== Staphylococcus aureus SAUSA300_0693 Putative lipoprotein ==

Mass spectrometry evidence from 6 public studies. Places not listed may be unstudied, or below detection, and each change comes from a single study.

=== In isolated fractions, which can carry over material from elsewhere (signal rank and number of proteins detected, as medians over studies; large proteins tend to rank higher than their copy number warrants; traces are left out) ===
  cultured cells, culture medium; no. 27 of 950 (2 studies, 24 to 30)

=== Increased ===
  16 h vs 3 h of growth — cells of Staphylococcus aureus USA300 LAC grown in TSB — 1.6-fold (n=4)
  cefazolin (16 µg/mL) vs untreated — Staphylococcus aureus USA300 JE2 cultures in BHI broth — 14-fold (n=3)

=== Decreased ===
  Stk1 (pknB) disruption vs control sdrE disruption — Staphylococcus aureus USA300 JE2 transposon mutants grown overnight in Todd Hewitt broth — 1.8-fold (n=4)
  6 µM L15 (5 h) vs DMSO — Staphylococcus aureus USA300 Lac (JE2) cells — 1.7-fold (n=4)
  growth in milk vs growth on BHI — Staphylococcus aureus JE2 (MRSA) cultures grown on agar — 1.5-fold (n=5)